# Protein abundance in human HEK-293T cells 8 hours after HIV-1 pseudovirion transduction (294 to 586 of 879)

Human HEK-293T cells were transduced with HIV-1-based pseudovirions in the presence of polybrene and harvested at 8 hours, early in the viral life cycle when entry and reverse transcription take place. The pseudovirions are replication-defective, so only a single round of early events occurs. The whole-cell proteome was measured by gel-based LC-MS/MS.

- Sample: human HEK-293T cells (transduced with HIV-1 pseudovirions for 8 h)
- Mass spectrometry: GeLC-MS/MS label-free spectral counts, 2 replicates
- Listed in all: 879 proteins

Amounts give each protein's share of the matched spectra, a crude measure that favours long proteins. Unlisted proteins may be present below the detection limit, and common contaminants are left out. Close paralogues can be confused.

- SEC22B (Vesicle-trafficking protein SEC22b) [O75396]  0.076%
- SRSF10 (Serine/arginine-rich splicing factor 10) [O75494]  0.075%
- TAGLN2 (Transgelin-2) [P37802]  0.075%
- POLR2A (DNA-directed RNA polymerase II subunit RPB1) [P24928]  0.075%
- AIP (AH receptor-interacting protein) [O00170]  0.075%
- PDHB (Pyruvate dehydrogenase E1 component subunit beta, mitochondrial) [P11177]  0.074%
- UCHL1 (Ubiquitin carboxyl-terminal hydrolase isozyme L1) [P09936]  0.074%
- MYBBP1A (Myb-binding protein 1A) [Q9BQG0]  0.073%
- SARNP (SAP domain-containing ribonucleoprotein) [P82979]  0.073%
- MCM4 (DNA replication licensing factor MCM4) [P33991]  0.073%
- RPL10 (Large ribosomal subunit protein uL16) [P27635]  0.072%
- RNH1 (Ribonuclease inhibitor) [P13489]  0.072%
- STOML2 (Stomatin-like protein 2, mitochondrial) [Q9UJZ1]  0.072%
- CKAP4 (Cytoskeleton-associated protein 4) [Q07065]  0.072%
- KARS1 (Lysine--tRNA ligase) [Q15046]  0.072%
- IMMT (MICOS complex subunit MIC60) [Q16891]  0.071%
- MRPS18B (Small ribosomal subunit protein mS40) [Q9Y676]  0.071%
- ALDOC (Fructose-bisphosphate aldolase C) [P09972]  0.071%
- MYL6 (Myosin light polypeptide 6) [P60660]  0.071%
- ETFB (Electron transfer flavoprotein subunit beta) [P38117]  0.071%
- GOT1 (Aspartate aminotransferase, cytoplasmic) [P17174]  0.07%
- RPS21 (Small ribosomal subunit protein eS21) [P63220]  0.07%
- RPS4X (Small ribosomal subunit protein eS4, X isoform) [P62701]  0.07%
- CBR1 (Carbonyl reductase [NADPH] 1) [P16152]  0.069%
- RBM14 (RNA-binding protein 14) [Q96PK6]  0.069%
- EIF4A3 (Eukaryotic initiation factor 4A-III) [P38919]  0.069%
- ATP5PO (ATP synthase peripheral stalk subunit OSCP, mitochondrial) [P48047]  0.069%
- GART (Trifunctional purine biosynthetic protein adenosine-3) [P22102]  0.069%
- LRRC59 (Leucine-rich repeat-containing protein 59) [Q96AG4]  0.068%
- RBM3 (RNA-binding protein 3) [P98179]  0.068%
- ACTR3 (Actin-related protein 3) [P61158]  0.068%
- CHORDC1 (Cysteine and histidine-rich domain-containing protein 1) [Q9UHD1]  0.068%
- NPM3 (Nucleoplasmin-3) [O75607]  0.068%
- CBX3 (Chromobox protein homolog 3) [Q13185]  0.068%
- ATAD3A (ATPase family AAA domain-containing protein 3A) [Q9NVI7]  0.068%
- PRPF19 (Pre-mRNA-processing factor 19) [Q9UMS4]  0.067%
- RRP1B (Ribosomal RNA processing protein 1 homolog B) [Q14684]  0.067%
- RRP1 (Ribosomal RNA processing protein 1 homolog A) [P56182]  0.067%
- RPS26 (Small ribosomal subunit protein eS26) [P62854]  0.067%
- RANGAP1 (Ran GTPase-activating protein 1) [P46060]  0.067%
- EXOSC6 (Exosome complex component MTR3) [Q5RKV6]  0.066%
- SNU13 (NHP2-like protein 1) [P55769]  0.066%
- HCFC1 (Host cell factor 1) [P51610]  0.066%
- PAK2 (Serine/threonine-protein kinase PAK 2) [Q13177]  0.066%
- CS (Citrate synthase, mitochondrial) [O75390]  0.066%
- NME2 (Nucleoside diphosphate kinase B) [P22392]  0.066%
- CIRBP (Cold-inducible RNA-binding protein) [Q14011]  0.065%
- CSDE1 (Cold shock domain-containing protein E1) [O75534]  0.065%
- HARS1 (Histidine--tRNA ligase, cytoplasmic) [P12081]  0.065%
- NUDT21 (Cleavage and polyadenylation specificity factor subunit 5) [O43809]  0.064%
- DNAJA1 (DnaJ homolog subfamily A member 1) [P31689]  0.064%
- RPS25 (Small ribosomal subunit protein eS25) [P62851]  0.064%
- PSMD6 (26S proteasome non-ATPase regulatory subunit 6) [Q15008]  0.064%
- BCLAF1 (Bcl-2-associated transcription factor 1) [Q9NYF8]  0.063%
- PSMD4 (26S proteasome non-ATPase regulatory subunit 4) [P55036]  0.063%
- RBM4 (RNA-binding protein 4) [Q9BWF3]  0.063%
- NUP153 (Nuclear pore complex protein Nup153) [P49790]  0.062%
- SSB (Lupus La protein) [P05455]  0.062%
- PHB2 (Prohibitin-2) [Q99623]  0.062%
- PABPN1 (Polyadenylate-binding protein 2) [Q86U42]  0.062%
- SCAMP3 (Secretory carrier-associated membrane protein 3) [O14828]  0.062%
- GNL3 (Guanine nucleotide-binding protein-like 3) [Q9BVP2]  0.061%
- BOP1 (Ribosome biogenesis protein BOP1) [Q14137]  0.061%
- HNRNPUL1 (Heterogeneous nuclear ribonucleoprotein U-like protein 1) [Q9BUJ2]  0.061%
- DDX27 (Probable ATP-dependent RNA helicase DDX27) [Q96GQ7]  0.061%
- EBNA1BP2 (Probable rRNA-processing protein EBP2) [Q99848]  0.061%
- WARS1 (Tryptophan--tRNA ligase, cytoplasmic) [P23381]  0.061%
- POLR1C (DNA-directed RNA polymerases I and III subunit RPAC1) [O15160]  0.061%
- MDH1 (Malate dehydrogenase, cytoplasmic) [P40925]  0.061%
- SARS1 (Serine--tRNA ligase, cytoplasmic) [P49591]  0.061%
- EIF4H (Eukaryotic translation initiation factor 4H) [Q15056]  0.061%
- HPRT1 (Hypoxanthine-guanine phosphoribosyltransferase) [P00492]  0.061%
- HSPH1 (Heat shock protein 105 kDa) [Q92598]  0.061%
- PRMT5 (Protein arginine N-methyltransferase 5) [O14744]  0.06%
- ANXA2 (Annexin A2) [P07355]  0.06%
- AIMP1 (Aminoacyl tRNA synthase complex-interacting multifunctional protein 1) [Q12904]  0.06%
- LUC7L3 (Luc7-like protein 3) [O95232]  0.06%
- NUP93 (Nuclear pore complex protein Nup93) [Q8N1F7]  0.059%
- MCM2 (DNA replication licensing factor MCM2) [P49736]  0.059%
- PPM1G (Protein phosphatase 1G) [O15355]  0.059%
- SAFB (Scaffold attachment factor B1) [Q15424]  0.059%
- RPL15 (Large ribosomal subunit protein eL15) [P61313]  0.059%
- U2AF1 (Splicing factor U2AF 35 kDa subunit) [Q01081]  0.059%
- MSN (Moesin) [P26038]  0.059%
- ALDH18A1 (Delta-1-pyrroline-5-carboxylate synthase) [P54886]  0.059%
- NHP2 (H/ACA ribonucleoprotein complex subunit 2) [Q9NX24]  0.059%
- COPG1 (Coatomer subunit gamma-1) [Q9Y678]  0.059%
- PSMA5 (Proteasome subunit alpha type-5) [P28066]  0.058%
- CDC42 (Cell division control protein 42 homolog) [P60953]  0.058%
- PIN1 (Peptidyl-prolyl cis-trans isomerase NIMA-interacting 1) [Q13526]  0.058%
- PDHA1 (Pyruvate dehydrogenase E1 component subunit alpha, somatic form, mitochondrial) [P08559]  0.057%
- PEBP1 (Phosphatidylethanolamine-binding protein 1) [P30086]  0.057%
- PTGES3 (Prostaglandin E synthase 3) [Q15185]  0.057%
- ELAVL1 (ELAV-like protein 1) [Q15717]  0.056%
- CHD4 (Chromodomain-helicase-DNA-binding protein 4) [Q14839]  0.056%
- SSBP1 (Single-stranded DNA-binding protein, mitochondrial) [Q04837]  0.056%
- BCAS2 (Pre-mRNA-splicing factor SPF27) [O75934]  0.056%
- CORO1B (Coronin-1B) [Q9BR76]  0.056%
- BAX (Apoptosis regulator BAX) [Q07812]  0.056%
- SMC3 (Structural maintenance of chromosomes protein 3) [Q9UQE7]  0.055%
- RBM34 (RNA-binding protein 34) [P42696]  0.055%
- GLUL (Glutamine synthetase) [P15104]  0.055%
- MCM7 (DNA replication licensing factor MCM7) [P33993]  0.055%
- RDX (Radixin) [P35241]  0.055%
- HDLBP (Vigilin) [Q00341]  0.055%
- MAPK1 (Mitogen-activated protein kinase 1) [P28482]  0.055%
- SRP14 (Signal recognition particle 14 kDa protein) [P37108]  0.055%
- IPO5 (Importin-5) [O00410]  0.055%
- CHCHD3 (MICOS complex subunit MIC19) [Q9NX63]  0.054%
- GLO1 (Lactoylglutathione lyase) [Q04760]  0.054%
- DNAJC8 (DnaJ homolog subfamily C member 8) [O75937]  0.054%
- DDX54 (ATP-dependent RNA helicase DDX54) [Q8TDD1]  0.053%
- ACIN1 (Apoptotic chromatin condensation inducer in the nucleus) [Q9UKV3]  0.053%
- SF3A3 (Splicing factor 3A subunit 3) [Q12874]  0.053%
- DNAJC7 (DnaJ homolog subfamily C member 7) [Q99615]  0.053%
- PPP2CA (Serine/threonine-protein phosphatase 2A catalytic subunit alpha isoform) [P67775]  0.053%
- RRS1 (Ribosome biogenesis regulatory protein homolog) [Q15050]  0.053%
- LARP1 (La-related protein 1) [Q6PKG0]  0.053%
- RPN1 (Dolichyl-diphosphooligosaccharide--protein glycosyltransferase subunit 1) [P04843]  0.053%
- DYNC1LI1 (Cytoplasmic dynein 1 light intermediate chain 1) [Q9Y6G9]  0.053%
- SUGT1 (Protein SGT1 homolog) [Q9Y2Z0]  0.053%
- RBBP4 (Histone-binding protein RBBP4) [Q09028]  0.053%
- TIMM44 (Mitochondrial import inner membrane translocase subunit TIM44) [O43615]  0.053%
- PRDX4 (Peroxiredoxin-4) [Q13162]  0.052%
- ILF2 (Interleukin enhancer-binding factor 2) [Q12905]  0.052%
- RAD50 (DNA repair protein RAD50) [Q92878]  0.052%
- RBM25 (RNA-binding protein 25) [P49756]  0.051%
- USP5 (Ubiquitin carboxyl-terminal hydrolase 5) [P45974]  0.051%
- STRAP (Serine-threonine kinase receptor-associated protein) [Q9Y3F4]  0.051%
- SRSF7 (Serine/arginine-rich splicing factor 7) [Q16629]  0.051%
- GPI (Glucose-6-phosphate isomerase) [P06744]  0.051%
- EIF3H (Eukaryotic translation initiation factor 3 subunit H) [O15372]  0.051%
- TARDBP (TAR DNA-binding protein 43) [Q13148]  0.051%
- CLIC1 (Chloride intracellular channel protein 1) [O00299]  0.05%
- EIF2S1 (Eukaryotic translation initiation factor 2 subunit 1) [P05198]  0.05%
- SUPT6H (Transcription elongation factor SPT6) [Q7KZ85]  0.05%
- ACO2 (Aconitate hydratase, mitochondrial) [Q99798]  0.05%
- RPLP0 (Large ribosomal subunit protein uL10) [P05388]  0.05%
- POLDIP3 (Polymerase delta-interacting protein 3) [Q9BY77]  0.05%
- UBXN1 (UBX domain-containing protein 1) [Q04323]  0.05%
- TCERG1 (Transcription elongation regulator 1) [O14776]  0.049%
- PRKAR2A (cAMP-dependent protein kinase type II-alpha regulatory subunit) [P13861]  0.049%
- RANBP2 (E3 SUMO-protein ligase RanBP2) [P49792]  0.049%
- FARSA (Phenylalanine--tRNA ligase alpha subunit) [Q9Y285]  0.049%
- MPST (3-mercaptopyruvate sulfurtransferase) [P25325]  0.049%
- GADD45GIP1 (Large ribosomal subunit protein mL64) [Q8TAE8]  0.049%
- PUF60 (Poly(U)-binding-splicing factor PUF60) [Q9UHX1]  0.049%
- APEX1 (DNA repair nuclease/redox regulator APEX1) [P27695]  0.049%
- NAP1L4 (Nucleosome assembly protein 1-like 4) [Q99733]  0.049%
- CTNNB1 (Catenin beta-1) [P35222]  0.049%
- BCAP31 (B-cell receptor-associated protein 31) [P51572]  0.049%
- FKBP10 (Peptidyl-prolyl cis-trans isomerase FKBP10) [Q96AY3]  0.047%
- SRRT (Serrate RNA effector molecule homolog) [Q9BXP5]  0.047%
- GDI2 (Rab GDP dissociation inhibitor beta) [P50395]  0.047%
- RRP9 (U3 small nucleolar RNA-interacting protein 2) [O43818]  0.047%
- CPSF7 (Cleavage and polyadenylation specificity factor subunit 7) [Q8N684]  0.047%
- RSL1D1 (Ribosomal L1 domain-containing protein 1) [O76021]  0.047%
- DNAJB1 (DnaJ homolog subfamily B member 1) [P25685]  0.047%
- ZNRD2 (Protein ZNRD2) [O60232]  0.047%
- YWHAG (14-3-3 protein gamma) [P61981]  0.047%
- ZC3HAV1 (Zinc finger CCCH-type antiviral protein 1) [Q7Z2W4]  0.047%
- TTN (Titin) [Q8WZ42]  0.047%
- HSPB1 (Heat shock protein beta-1) [P04792]  0.047%
- WDR77 (Methylosome protein WDR77) [Q9BQA1]  0.047%
- UBR4 (E3 ubiquitin-protein ligase UBR4) [Q5T4S7]  0.047%
- CORO1C (Coronin-1C) [Q9ULV4]  0.047%
- CAND1 (Cullin-associated NEDD8-dissociated protein 1) [Q86VP6]  0.046%
- H2AZ1 (Histone H2A.Z) [P0C0S5]  0.046%
- PDLIM1 (PDZ and LIM domain protein 1) [O00151]  0.046%
- DDX56 (Probable ATP-dependent RNA helicase DDX56) [Q9NY93]  0.046%
- FEN1 (Flap endonuclease 1) [P39748]  0.045%
- RRP12 (RRP12-like protein) [Q5JTH9]  0.045%
- EFTUD2 (116 kDa U5 small nuclear ribonucleoprotein component) [Q15029]  0.045%
- EIF3D (Eukaryotic translation initiation factor 3 subunit D) [O15371]  0.045%
- USP9X (Ubiquitin carboxyl-terminal hydrolase 9X) [Q93008]  0.045%
- FAM207A (Protein FAM207A) [F207A_HUMAN]  0.045%
- RBM39 (RNA-binding protein 39) [Q14498]  0.045%
- H1-10 (Histone H1.10) [Q92522]  0.045%
- TBCB (Tubulin-folding cofactor B) [Q99426]  0.045%
- TRA2B (Transformer-2 protein homolog beta) [P62995]  0.045%
- HTATSF1 (17S U2 SnRNP complex component HTATSF1) [O43719]  0.045%
- SNRPD3 (Small nuclear ribonucleoprotein Sm D3) [P62318]  0.045%
- HNRNPF (Heterogeneous nuclear ribonucleoprotein F) [P52597]  0.045%
- YWHAH (14-3-3 protein eta) [Q04917]  0.045%
- XRN2 (5'-3' exoribonuclease 2) [Q9H0D6]  0.045%
- AARS1 (Alanine--tRNA ligase, cytoplasmic) [P49588]  0.045%
- PRPF3 (U4/U6 small nuclear ribonucleoprotein Prp3) [O43395]  0.045%
- PSMD1 (26S proteasome non-ATPase regulatory subunit 1) [Q99460]  0.045%
- GPHN (Gephyrin) [Q9NQX3]  0.045%
- PRDX5 (Peroxiredoxin-5, mitochondrial) [P30044]  0.044%
- LMNB1 (Lamin-B1) [P20700]  0.044%
- RPRD1A (Regulation of nuclear pre-mRNA domain-containing protein 1A) [Q96P16]  0.044%
- CDC5L (Cell division cycle 5-like protein) [Q99459]  0.043%
- PES1 (Pescadillo homolog) [O00541]  0.043%
- EIF4G2 (Eukaryotic translation initiation factor 4 gamma 2) [P78344]  0.043%
- TRAP1 (Heat shock protein 75 kDa, mitochondrial) [Q12931]  0.043%
- RNF40 (E3 ubiquitin-protein ligase BRE1B) [O75150]  0.043%
- UBA2 (SUMO-activating enzyme subunit 2) [Q9UBT2]  0.043%
- COPS3 (COP9 signalosome complex subunit 3) [Q9UNS2]  0.043%
- TUFM (Elongation factor Tu, mitochondrial) [P49411]  0.043%
- TOMM34 (Mitochondrial import receptor subunit TOM34) [Q15785]  0.043%
- GNB1 (Guanine nucleotide-binding protein G(I)/G(S)/G(T) subunit beta-1) [P62873]  0.043%
- RPS2 (Small ribosomal subunit protein uS5) [P15880]  0.043%
- EIF4B (Eukaryotic translation initiation factor 4B) [P23588]  0.043%
- YARS1 (Tyrosine--tRNA ligase, cytoplasmic) [P54577]  0.043%
- RUVBL1 (RuvB-like 1) [Q9Y265]  0.043%
- FAF2 (FAS-associated factor 2) [Q96CS3]  0.043%
- COPA (Coatomer subunit alpha) [P53621]  0.043%
- MARS1 (Methionine--tRNA ligase, cytoplasmic) [P56192]  0.043%
- KTN1 (Kinectin) [Q86UP2]  0.042%
- RPS24 (Small ribosomal subunit protein eS24) [P62847]  0.042%
- CNBP (CCHC-type zinc finger nucleic acid binding protein) [P62633]  0.041%
- NMT1 (Glycylpeptide N-tetradecanoyltransferase 1) [P30419]  0.041%
- CBS (Cystathionine beta-synthase) [P35520]  0.041%
- MAT2A (S-adenosylmethionine synthase isoform type-2) [P31153]  0.041%
- DCTPP1 (dCTP pyrophosphatase 1) [Q9H773]  0.041%
- LETM1 (Mitochondrial proton/calcium exchanger protein) [O95202]  0.041%
- CTNNA1 (Catenin alpha-1) [P35221]  0.041%
- SEPTIN11 (Septin-11) [Q9NVA2]  0.041%
- PCMT1 (Protein-L-isoaspartate(D-aspartate) O-methyltransferase) [P22061]  0.041%
- H1-2 (Histone H1.2) [P16403]  0.04%
- RPLP2 (Large ribosomal subunit protein P2) [P05387]  0.04%
- BYSL (Bystin) [Q13895]  0.04%
- NOP2 (28S rRNA (cytosine(4447)-C(5))-methyltransferase) [P46087]  0.04%
- MCM6 (DNA replication licensing factor MCM6) [Q14566]  0.04%
- YLPM1 (YLP motif-containing protein 1) [P49750]  0.039%
- HNRNPUL2 (Heterogeneous nuclear ribonucleoprotein U-like protein 2) [Q1KMD3]  0.039%
- C8orf33 (UPF0488 protein C8orf33) [Q9H7E9]  0.039%
- SRPRB (Signal recognition particle receptor subunit beta) [Q9Y5M8]  0.039%
- PSMC1 (26S proteasome regulatory subunit 4) [P62191]  0.039%
- PNN (Pinin) [Q9H307]  0.039%
- CPNE1 (Copine-1) [Q99829]  0.039%
- SLC3A2 (Amino acid transporter heavy chain SLC3A2) [P08195]  0.039%
- CNPY2 (Protein canopy homolog 2) [Q9Y2B0]  0.039%
- HNRNPH3 (Heterogeneous nuclear ribonucleoprotein H3) [P31942]  0.039%
- GSTP1 (Glutathione S-transferase P) [P09211]  0.039%
- ATP5PD (ATP synthase peripheral stalk subunit d, mitochondrial) [O75947]  0.039%
- NDUFAF2 (NADH dehydrogenase [ubiquinone] 1 alpha subcomplex assembly factor 2) [Q8N183]  0.039%
- RPS9 (Small ribosomal subunit protein uS4) [P46781]  0.039%
- SGTA (Small glutamine-rich tetratricopeptide repeat-containing protein alpha) [O43765]  0.039%
- SET (Protein SET) [Q01105]  0.038%
- RPF2 (Ribosome production factor 2 homolog) [Q9H7B2]  0.038%
- SH3GL1 (Endophilin-A2) [Q99961]  0.038%
- NKRF (NF-kappa-B-repressing factor) [O15226]  0.038%
- MRPL45 (Large ribosomal subunit protein mL45) [Q9BRJ2]  0.038%
- TFRC (Transferrin receptor protein 1) [P02786]  0.038%
- TCEA1 (Transcription elongation factor A protein 1) [P23193]  0.038%
- PSPC1 (Paraspeckle component 1) [Q8WXF1]  0.038%
- DDB1 (DNA damage-binding protein 1) [Q16531]  0.038%
- KRI1 (Protein KRI1 homolog) [Q8N9T8]  0.038%
- SDHA (Succinate dehydrogenase [ubiquinone] flavoprotein subunit, mitochondrial) [P31040]  0.037%
- PYCR3 (Pyrroline-5-carboxylate reductase 3) [Q53H96]  0.037%
- CLUH (Clustered mitochondria protein homolog) [O75153]  0.037%
- ZC3H14 (Zinc finger CCCH domain-containing protein 14) [Q6PJT7]  0.037%
- TMPO (Lamina-associated polypeptide 2, isoform alpha) [P42166]  0.037%
- PRPF6 (Pre-mRNA-processing factor 6) [O94906]  0.037%
- SART1 (U4/U6.U5 tri-snRNP-associated protein 1) [O43290]  0.037%
- EIF5B (Eukaryotic translation initiation factor 5B) [O60841]  0.037%
- RPL37 (Large ribosomal subunit protein eL37) [P61927]  0.037%
- VAT1 (Synaptic vesicle membrane protein VAT-1 homolog) [Q99536]  0.037%
- UTP18 (U3 small nucleolar RNA-associated protein 18 homolog) [Q9Y5J1]  0.037%
- HMBS (Porphobilinogen deaminase) [P08397]  0.037%
- COX5A (Cytochrome c oxidase subunit 5A, mitochondrial) [P20674]  0.037%
- HSD17B10 (3-hydroxyacyl-CoA dehydrogenase type-2) [Q99714]  0.037%
- NSFL1C (NSFL1 cofactor p47) [Q9UNZ2]  0.037%
- CPS1 (Carbamoyl-phosphate synthase [ammonia], mitochondrial) [P31327]  0.036%
- TOMM22 (Mitochondrial import receptor subunit TOM22 homolog) [Q9NS69]  0.036%
- COX5B (Cytochrome c oxidase subunit 5B, mitochondrial) [P10606]  0.036%
- RBM28 (RNA-binding protein 28) [Q9NW13]  0.036%
- DBNL (Drebrin-like protein) [Q9UJU6]  0.036%
- PQBP1 (Polyglutamine-binding protein 1) [O60828]  0.036%
- SMC2 (Structural maintenance of chromosomes protein 2) [O95347]  0.036%
- FBL (rRNA 2'-O-methyltransferase fibrillarin) [P22087]  0.036%
- UTP14A (U3 small nucleolar RNA-associated protein 14 homolog A) [Q9BVJ6]  0.036%
- LRPPRC (Leucine-rich PPR motif-containing protein, mitochondrial) [P42704]  0.035%
- NOP56 (Nucleolar protein 56) [O00567]  0.035%
- SMARCA5 (SWI/SNF-related matrix-associated actin-dependent regulator of chromatin subfamily A member 5) [O60264]  0.035%
- NDUFS1 (NADH-ubiquinone oxidoreductase 75 kDa subunit, mitochondrial) [P28331]  0.035%
- NCAPD2 (Condensin complex subunit 1) [Q15021]  0.035%
- HINT1 (Adenosine 5'-monophosphoramidase HINT1) [P49773]  0.035%
- EIF2B4 (Translation initiation factor eIF2B subunit delta) [Q9UI10]  0.035%
- COPZ1 (Coatomer subunit zeta-1) [P61923]  0.035%
- ACTR1A (Alpha-centractin) [P61163]  0.034%
- PSMC4 (26S proteasome regulatory subunit 6B) [P43686]  0.034%
- NIFK (MKI67 FHA domain-interacting nucleolar phosphoprotein) [Q9BYG3]  0.034%
- NOP14 (Nucleolar protein 14) [P78316]  0.034%
- EPB41L2 (Band 4.1-like protein 2) [O43491]  0.034%
- DAZAP1 (DAZ-associated protein 1) [Q96EP5]  0.034%
- CCDC86 (Coiled-coil domain-containing protein 86) [Q9H6F5]  0.033%
- PSMB6 (Proteasome subunit beta type-6) [P28072]  0.033%
- AP3D1 (AP-3 complex subunit delta-1) [O14617]  0.033%
- STUB1 (E3 ubiquitin-protein ligase CHIP) [Q9UNE7]  0.033%
- PSMA6 (Proteasome subunit alpha type-6) [P60900]  0.033%